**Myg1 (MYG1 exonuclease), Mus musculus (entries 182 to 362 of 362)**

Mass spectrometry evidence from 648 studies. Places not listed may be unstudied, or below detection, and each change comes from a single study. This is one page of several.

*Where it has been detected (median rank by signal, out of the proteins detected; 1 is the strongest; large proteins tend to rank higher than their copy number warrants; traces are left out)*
* calvarial osteoblasts	#1700 of 4800 (1 study)
* NSC-34 cells	#1900 of 6300 (1 study)
* subcutaneous white adipose tissue	#1900 of 6100 (3 studies, 1300 to 2400)
* sciatic nerve	#1800 of 5500 (6 studies, 1300 to 2200)
* cultured microglia	#2100 of 7000 (1 study)
* hypothalamus	#1900 of 6200 (6 studies, 680 to 2300)
* lung tumor-derived cells	#1000 of 1800 (1 study)
* macrophages	#1900 of 5500 (2 studies, 1100 to 2600)
* Th17 cells	#1700 of 4600 (2 studies, 940 to 2500)
* cortical neurons (Mus musculus with West Nile virus)	#1800 of 4800 (1 study)
* TtT/GF cells	#1100 of 2000 (1 study)
* back skin dermis	#1100 of 1900 (1 study)
* bone marrow inflammatory monocytes	#2100 of 6700 (1 study)
* Hoxb8-derived neutrophils	#1600 of 3900 (1 study)
* spinal cord macrophages	#2400 of 8400 (1 study)
* splenic red pulp macrophages	#2100 of 6400 (1 study)
* peripheral nerve	#1400 of 2900 (1 study)
* osteoclasts	#1500 of 3400 (1 study)
* back skin	#1600 of 3600 (1 study)
* dorsal root ganglion macrophages	#1100 of 1900 (1 study)
* cerebrospinal fluid	#1400 of 2800 (1 study)
* cortical GFP-negative cells	#1700 of 3900 (2 studies, 1500 to 1800)
* brown adipose tissue	#1800 of 4600 (9 studies, middle half 1700 to 2000)
* kidney tubules	#2100 of 6100 (2 studies)
* submandibular gland	#1700 of 3900 (1 study)
* KPK cells	#1600 of 3700 (1 study)
* large intestine	#2300 of 7300 (1 study)
* colon (Mus musculus with Citrobacter rodentium)	#1900 of 4700 (1 study)
* dorsal root ganglion	#2400 of 7900 (3 studies, 2100 to 3600)
* sublingual gland	#1700 of 3900 (1 study)
* hepatoma cells	#2600 of 8600 (1 study)
* liver endothelial cells	#1800 of 4100 (1 study)
* Pfa1 embryonic fibroblasts	#1200 of 1900 (1 study)
* RIL-175 cells	#1200 of 1900 (1 study)
* forebrain excitatory neurons	#1900 of 4700 (1 study)
* spermatocytes	#2300 of 7000 (1 study)
* Hepa 1-6 cells	#2200 of 6100 (2 studies, 1900 to 2600)
* primary myoblasts	#2000 of 5000 (2 studies, 1200 to 2900)
* brainstem	#2000 of 5000 (2 studies, 1600 to 2400)
* gonadal white adipocytes	#2500 of 7600 (1 study)
* mini-oocytes	#2200 of 6000 (1 study)
* EpH4 cells	#1200 of 1800 (1 study)
* cortico-hippocampal neurons	#1800 of 3800 (1 study)
* mesangial cells	#1700 of 3500 (1 study)
* cortical astrocytes	#2300 of 6500 (1 study)
* late 2-cell embryo	#2100 of 5200 (2 studies, 1800 to 2400)
* ear dermis	#1300 of 2000 (1 study)
* gonadal adipose tissue	#2300 of 6400 (1 study)
* MII oocytes	#2100 of 5200 (2 studies, 2100 to 2200)
* lung	#2300 of 5800 (17 studies, middle half 1600 to 2500)
* tibialis anterior muscle	#1600 of 3000 (1 study)
* lymph node fibroblastic reticular cells	#1600 of 2800 (1 study)
* monocytic MDSCs	#1300 of 1900 (1 study)
* sperm	#2000 of 4600 (2 studies, 1800 to 2200)
* late 1-cell embryo	#2200 of 5200 (2 studies, 1900 to 2500)
* forebrain	#2600 of 7600 (1 study)
* colon	#1800 of 3700 (10 studies, middle half 1600 to 1900)
* bone marrow monocytes	#2000 of 4100 (1 study)
* fetal liver HSPCs	#1900 of 3800 (1 study)
* cortical neurons	#2300 of 5500 (7 studies, 880 to 3400)
* Paneth cells	#2100 of 4600 (1 study)
* embryo head	#2700 of 7400 (1 study)
* blood basophils	#1900 of 3700 (1 study)
* brain	#2400 of 5800 (35 studies, middle half 1800 to 3000)
* primary neurons	#3000 of 9200 (1 study)
* corpus callosum	#2300 of 5100 (2 studies, 2000 to 2500)
* intestinal epithelial cells	#2700 of 7300 (1 study)
* skeletal muscle	#2200 of 4600 (5 studies, 1900 to 2700)
* Paneth cells (Mus musculus with Salmonella enterica)	#2200 of 4600 (1 study)
* alveolar macrophages	#2000 of 4000 (1 study)
* glomerular endothelial cells	#2000 of 4000 (1 study)
* cardiomyocytes	#2500 of 5800 (2 studies, 2200 to 2700)
* tenocytes	#2600 of 6200 (1 study)
* hippocampus	#2300 of 5000 (27 studies, middle half 1600 to 2800)
* prefrontal cortex	#2500 of 5600 (2 studies, 1900 to 3000)
* liver sinusoidal endothelial cells	#2700 of 6500 (1 study)
* synovial fluid cells	#1900 of 3100 (1 study)
* heart	#2300 of 4700 (16 studies, middle half 2000 to 2500)
* spinal cord	#2000 of 3500 (3 studies, 1500 to 3100)
* aorta	#2300 of 4400 (3 studies, 2000 to 2800)
* right atrium	#2600 of 5500 (1 study)
* Th2 cells	#3000 of 7200 (2 studies, 1900 to 4000)
* muscle	#2100 of 3500 (1 study)
* cerebral cortex	#2900 of 6500 (10 studies, middle half 2300 to 3100)
* left ventricle	#2500 of 4900 (4 studies, 2100 to 2800)
* left atrium	#2700 of 5500 (1 study)
* hepatocytes	#2600 of 5300 (4 studies, 920 to 3500)
* right ventricle	#2600 of 4900 (3 studies, 2400 to 2600)
* soleus muscle	#2600 of 4900 (4 studies, 1300 to 3300)
* RAW264.7 cells (Mus musculus with Streptococcus suis)	#2000 of 2800 (1 study)
* heart left ventricle	#2400 of 4200 (3 studies, 1900 to 2600)
* colon epithelial cells	#3100 of 6800 (3 studies, 1500 to 4600)
* bone marrow-derived dendritic cells	#2100 of 3200 (1 study)
* quadriceps muscle	#2600 of 4700 (2 studies, 1500 to 3700)
* cultured hippocampal neurons	#2600 of 4400 (1 study)
* striatum	#3000 of 5700 (7 studies, 1500 to 3600)
* ML-1 cells	#3600 of 7000 (1 study)
* thalamus	#4000 of 8800 (1 study)
* hippocampal CA pyramidal cell layer	#2600 of 3800 (1 study)
* frontal cortex	#3200 of 5400 (2 studies, 2200 to 4200)
* diaphragm	#4200 of 6100 (1 study)
* mammary xenograft tumor (Homo sapiens with Mus musculus)	#4900 of 8100 (1 study)
* colon epithelium (Mus musculus with Citrobacter rodentium)	#4300 of 6300 (1 study)

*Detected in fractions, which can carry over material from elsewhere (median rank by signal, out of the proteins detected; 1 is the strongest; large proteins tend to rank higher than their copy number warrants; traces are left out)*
* bone marrow, cytoplasm	#500 of 7300 (1 study)
* C2C12 cells, cytoplasm	#490 of 6900 (1 study)
* hepatic stellate cells, cytosol	#420 of 3100 (1 study)
* cancer-associated fibroblasts, culture medium	#440 of 3400 (1 study)
* small intestinal epithelial cells, cytosol	#540 of 4900 (1 study)
* bone marrow c-Kit+ cells, culture medium	#270 of 1000 (1 study)
* iKras PDAC cells, OOPS organic phase	#470 of 2600 (1 study)
* MH-S cells, extracellular vesicles	#690 of 4300 (1 study)
* mesothelial cells, cytosol	#720 of 4200 (1 study)
* bone marrow neutrophils, neutrophil extracellular traps	#860 of 4600 (1 study)
* iKras PDAC cells, RNA-bound proteins (OOPS interface)	#660 of 2600 (1 study)
* embryonic stem cells, cytosol	#830 of 3300 (1 study)
* bone marrow neutrophils, neutrophil extracellular traps (Mus musculus with SFTS virus)	#950 of 4200 (1 study)
* kidney, nuclear extract	#1400 of 7200 (1 study)
* stem cells, chromatin	#1100 of 4300 (1 study)
* primary myoblasts, cytoplasm	#1100 of 3800 (1 study)
* liver, cytoplasm	#1500 of 6600 (1 study)
* brain microvessels, microvascular fragments	#1800 of 9100 (1 study)
* gonadal white adipocytes, culture medium	#1600 of 6900 (1 study)
* hippocampus, cytosol	#1900 of 7800 (1 study)
* cerebral cortex, cytosol	#2100 of 8200 (1 study)
* bone marrow, membranes	#2100 of 8500 (1 study)

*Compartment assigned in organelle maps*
* cytosol (UniProt gives nucleus and nucleoplasm)	E14TG2a cells
* actin-binding proteins (UniProt gives nucleus and nucleoplasm)	cortical neurons
* cytoplasm (UniProt gives nucleus and nucleoplasm)	liver

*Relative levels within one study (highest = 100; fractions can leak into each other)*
* liver 100, kidney 85, brain 56
* thymus 100, spleen 67, lung 30, kidney 29
* blastocyst 100, morula 96, 8-cell embryo 77, 4-cell embryo 51, down to MII oocytes 34
* BV-2 cells 100, microglia 76, cultured microglia 39
* small intestine 100, bone marrow 100, kidney 87, spleen 83, down to lung 46
* fractions of neural stem cells: cytosol 100, whole 47, nucleus 6
* cerebellum 100, olfactory bulb 97, septum 90, tectum 67, down to hippocampus 43
* fractions of 4T1 cells: motile vesicles 100, large extracellular vesicles 53, blebbisomes 45, 2800 g pellet 39, down to small extracellular vesicles 21

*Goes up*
* trametinib plus nintedanib (3 days) vs untreated, in secreted proteins in concentrated culture supernatant of mouse 9091 pancreatic cancer cells: 2.5× (n=3)
* trametinib plus nintedanib (7 days) vs untreated, in secreted proteins in concentrated culture supernatant of mouse 9091 pancreatic cancer cells: 1.9× (n=3)
* blastocyst vs full-grown oocyte, in blastocysts from C57BL/6J female x PWK/PhJ male mice, cultured in vitro from 8-cell embryos vs full-grown oocytes of C57BL/6J female mice: 3.7× (n=2)
* day 3 vs day 0 of reprogramming, CYLD-deficient, in mouse embryonic fibroblasts and early iPSC colonies during reprogramming with Yamanaka factors: 1.6× (n=3)
* serum/LIF steady state vs 2iL ground state, in mouse E14Tg2a embryonic stem cells: 1.7× (n=3)
* lorlatinib vs DMSO, in mouse lung tumor-derived cells expressing Eml4-Alk variant 1: 1.8× (n=4)
* lean-mouse adipocyte EVs (ultracentrifugation) vs vehicle, in SILAC heavy-labelled mouse MIN6 insulinoma cells: 1.6× (n=4)
* old vs young, in back skin of mice: 1.4× (n=4)

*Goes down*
* ZNG1 mutant vs wild type, both with Beng50, in cultured mouse cells with mutant ZNG1 vs cultured mouse cells with wild-type ZNG1: 2.1× (n=4)
* CYLD-deficient vs wild-type, day 3 of reprogramming, in mouse embryonic fibroblasts and early iPSC colonies during reprogramming with Yamanaka factors: 3.2× (n=3)
* CYLD-deficient vs wild-type, day 4 of reprogramming, in mouse embryonic fibroblasts and early iPSC colonies during reprogramming with Yamanaka factors: 3.3× (n=3)
* epiblast-like cells (48 h differentiation) vs naive embryonic stem cells, both wild type, in epiblast-like cells differentiated for 48 h from mouse J1 embryonic stem cells vs naive mouse J1 embryonic stem cells cultured in 2i/LIF: 1.5× (n=3)
* wild-type Citrobacter rodentium infection vs uninfected, in intestinal epithelial cells isolated from the colon of mice: 1.5× (n=2)
* Apc/Smad4 intestinal cancer cachexia vs wild-type littermates, males, in liver of C57BL/6N-background mice: 1.3× (n=2)
* osmotic stress (sucrose 450 mosm/L, 24 h) vs control medium, both mock transfected, in mouse embryonic fibroblast (MEF) cells: 1.5× (n=5)
* osmotic stress (sucrose 450 mosm/L, 24 h) vs control medium, both Bpgm knockdown, in mouse embryonic fibroblast (MEF) cells: 1.6× (n=5)
* tirapazamine-resistant subline (kept in 5 µM tirapazamine) vs parental line, in mouse MH22a hepatoma cells: 1.4× (n=3)
* Padi6 homozygous knockout vs Padi6 heterozygous, in germinal vesicle oocytes of Padi6 mutant mice: 1.5× (n=3)
* postnatal day 15 vs day 10, in oocytes isolated from mouse ovaries: 4.6× (n=6)
* zygotene vs leptotene spermatocytes, in sorted male germ cells from mouse testis: 1.8× (n=3)

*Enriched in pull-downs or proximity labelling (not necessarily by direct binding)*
* EU-labelled vs no-EU control, 0 h of NANOG degradation, in EU-RNA click-chemistry pull-downs from mouse embryonic stem cells: quantified only in EU 0 h (n=3)
* EU-labelled vs no-EU control, 2 h of NANOG degradation, in EU-RNA click-chemistry pull-downs from mouse embryonic stem cells: quantified only in EU 2 h (n=3)
* EU-labelled vs no-EU control, 6 h of NANOG degradation, in EU-RNA click-chemistry pull-downs from mouse embryonic stem cells: quantified only in EU 6 h (n=3)

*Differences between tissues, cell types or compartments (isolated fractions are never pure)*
* MoVes vs small EVs, in extracellular vesicles from mouse 4T1 breast cancer cells: 5.1× higher (n=3)
* MoVes vs large EVs, in extracellular vesicles from mouse 4T1 breast cancer cells: 1.6× higher (n=3)
* brain capillary fraction vs whole brain lysate, in Mus musculus: 2.9× lower (n=4)
* isolated brain endothelial cells vs full brain tissue, in Mus musculus: 1.9× higher (n=4)
* cerebellum vs frontal cortex, in Mus musculus: 2× higher (n=8)
* dentate gyrus granule cells vs CA pyramidal cells, in Mus musculus: 3.5× higher (n=2)
* nuclear extract vs cytosolic fraction, in fractions of E14 mouse embryonic stem cells: 10× lower (n=2)
* kidney vs brain, in Mus musculus: 1.5× higher (n=2)
* kidney vs brain, in Mus musculus: 1.6× higher (n=2)
* kidney vs liver, ZT4, in Mus musculus nuclear extract: 1.8× higher (n=3)
* kidney vs liver, ZT7, in Mus musculus nuclear extract: 1.7× higher (n=3)
* Lgr5-high cells vs Lgr5-low cells, in Mus musculus: 1.6× higher (n=12)
* liver vs brain, in Mus musculus: 1.8× higher (n=2)
* liver vs brain, in Mus musculus: 1.6× higher (n=2)
* lung vs liver, ZT10, in Mus musculus nuclear extract: 2.7× lower (n=3)
* nucleus vs whole cell input, in mouse neural stem cells: 7.6× lower (n=4)
* nucleus vs cytosol, in mouse neural stem cells: 16× lower (n=4)
* outer nuclear layer vs photoreceptor segments, in control mice, in Mus musculus: 1.7× higher (n=6)
* TIS vs parental cell lysate, in Mus musculus T-cell blasts: 1.9× lower (n=3)
* exosomes vs parental cell lysate, in Mus musculus T-cell blasts: 79× lower (n=3)

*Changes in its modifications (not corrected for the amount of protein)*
* S280 phosphorylation (Q9JK81): MEK inhibitor vs DMSO, in mouse Ba/F3 pro-B cells expressing JAK2 V617F: quantified only in DMSO (n=4)
* S283 phosphorylation (Q9JK81): Fgfr2 lacking exon 18 overexpression vs GFP, in mouse NMuMG mammary epithelial cells stably expressing the indicated construct: 1.6× higher (n=4)